spoIIAA, Anti-sigma F factor antagonist, Bacillus subtilis [P10727]

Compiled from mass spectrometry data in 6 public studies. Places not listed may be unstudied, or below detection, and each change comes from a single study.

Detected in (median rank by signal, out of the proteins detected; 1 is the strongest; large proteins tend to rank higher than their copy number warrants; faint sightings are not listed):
* spores  no. 720 of 1300 (1 study)
* spores and germinating cells  no. 820 of 1500 (1 study)
* cultured cells  no. 1000 of 1700 (2 studies, 670 to 1300)
* pellicle biofilm  no. 1700 of 2500 (1 study)

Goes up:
* 3% ethanol (60 min) vs untreated, in rsbRA/rsbS stop-codon strain [Bacillus subtilis PY79 cells with stop codons in rsbRA and rsbS and deletion of other stressosome components]: quantified only in Stop ethanol (n=3)
* transition phase vs late exponential phase, wild type [Bacillus subtilis 168 cells grown in LB]: 2.3x (n=4)
* 20 h vs 8 h of biofilm growth [pellicle biofilm of Bacillus subtilis NCIB 3610]: 2.6x (n=3)

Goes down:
* ymcA deletion vs wild type, before heat shock [Bacillus subtilis cultures grown in LB medium at 37 °C]: quantified only in WT 0 min (n=3)